Oryza sativa Os06g0711800 (Os06g0711800 protein)

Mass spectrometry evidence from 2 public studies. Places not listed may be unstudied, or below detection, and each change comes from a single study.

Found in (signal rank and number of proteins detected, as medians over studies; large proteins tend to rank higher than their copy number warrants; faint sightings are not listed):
  shoot (Oryza sativa with Rhizoctonia solani); no. 2400 of 4300 (1 study)
  shoot; no. 2500 of 4300 (1 study)
  leaf; no. 4300 of 7500 (1 study)

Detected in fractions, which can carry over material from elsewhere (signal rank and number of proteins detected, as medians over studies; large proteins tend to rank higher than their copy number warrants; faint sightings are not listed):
  shoot, extracellular vesicles; no. 1000 of 3900 (1 study)